# Dpy19l4 (Protein Dpy19l4) in Rattus norvegicus

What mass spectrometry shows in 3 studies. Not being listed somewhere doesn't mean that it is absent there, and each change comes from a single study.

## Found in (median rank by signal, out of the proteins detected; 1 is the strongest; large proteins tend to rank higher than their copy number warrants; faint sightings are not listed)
- neurointermediate lobe of pituitary  no. 4500 of 7800 (1 study)

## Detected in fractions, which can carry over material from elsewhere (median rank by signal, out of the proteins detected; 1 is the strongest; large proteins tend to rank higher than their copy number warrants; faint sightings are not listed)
- L6 myoblasts, membranes  no. 1700 of 6200 (1 study)

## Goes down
- thapsigargin 200 nM (16 h) vs untreated, in rat INS-1E insulinoma cells: 2.5× (n=2)
- thapsigargin 200 nM (24 h) vs untreated, in rat INS-1E insulinoma cells: 3.6× (n=2)
- 7-day myotubes vs undifferentiated myoblasts, in membrane-enriched fraction of rat L6 myoblast cell line differentiated into myotubes: 1.4× (n=3)